## Mymx – Protein myomixer, Mus musculus

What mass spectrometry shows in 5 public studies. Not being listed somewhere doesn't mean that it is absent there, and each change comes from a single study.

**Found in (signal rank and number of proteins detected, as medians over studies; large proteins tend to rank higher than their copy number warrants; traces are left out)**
- C2C12 myotubes	no. 1300 of 5300 (2 studies, 1100 to 1600)
- RAW264.7 cells (Mus musculus with Streptococcus suis)	no. 1400 of 2800 (1 study)

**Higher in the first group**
- 24 h of epiblast-like cell induction vs untreated [mouse embryonic stem cells (E14TG2a) differentiated towards epiblast-like cells]: 2.6-fold (n=4)
- ERK inhibitor (24 h) vs DMSO [primary myoblasts isolated from mouse gastrocnemius muscle and expanded in culture]: 12-fold (n=3)

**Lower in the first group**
- sorafenib vs DMSO [C2C12 mouse myotubes]: 1.9-fold (n=3)
- 48 h of epiblast-like cell induction vs untreated [mouse embryonic stem cells (E14TG2a) differentiated towards epiblast-like cells]: quantified only in 0 min (n=4)
- 72 h of epiblast-like cell induction vs untreated [mouse embryonic stem cells (E14TG2a) differentiated towards epiblast-like cells]: quantified only in 0 min (n=4)